eif2s3, Eukaryotic translation initiation factor 2 subunit 3 in Danio rerio [F1QGW6]

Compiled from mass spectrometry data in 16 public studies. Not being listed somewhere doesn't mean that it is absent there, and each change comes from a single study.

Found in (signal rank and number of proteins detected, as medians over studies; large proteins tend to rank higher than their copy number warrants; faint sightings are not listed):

gut — no. 50 of 480 (1 study)
retina — no. 110 of 1300 (1 study)
PAC2 cells — no. 240 of 6400 (1 study)
embryo — no. 580 of 3800 (3 studies, 180 to 1200)
larva — no. 600 of 3500 (2 studies, 230 to 970)
liver — no. 760 of 5200 (1 study)
larval trunk — no. 860 of 5700 (1 study)
endothelial cells — no. 590 of 2000 (1 study)
atrium — no. 1100 of 5300 (1 study)
brain — no. 440 of 800 (1 study)
ventricle — no. 1200 of 5000 (1 study)
eye — no. 960 of 2700 (1 study)
sperm — no. 1400 of 4700 (1 study)

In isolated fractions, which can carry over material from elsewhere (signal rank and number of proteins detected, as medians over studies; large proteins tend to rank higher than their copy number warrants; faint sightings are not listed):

lens, cortex — no. 360 of 1600 (1 study)
lens, nucleus — no. 350 of 1500 (1 study)